== Caenorhabditis elegans obr-3 Oxysterol Binding protein (OSBP) Related [Q8MPR9] ==

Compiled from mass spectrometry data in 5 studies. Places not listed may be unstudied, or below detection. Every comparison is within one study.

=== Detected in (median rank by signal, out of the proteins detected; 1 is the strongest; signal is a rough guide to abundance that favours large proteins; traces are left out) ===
- young adult | rank 2600 of 5200 (2 studies, 1700 to 3400)
- whole animal | rank 4100 of 6000 (1 study)

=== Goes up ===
- insoluble protein aggregates from Caenorhabditis elegans | day 6 vs day 0, wild type | 1.5-fold (n=3)
- whole Caenorhabditis elegans worms | ufd-3 mutant vs wild type | 1.6-fold (n=3)
- whole adult C. elegans worms | day 15 vs day 1 of adulthood, wild type | 2-fold (n=4)

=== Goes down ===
- whole adult C. elegans worms | daf-2(e1370) vs wild type, both at day 15 of adulthood | 5.9-fold (n=4)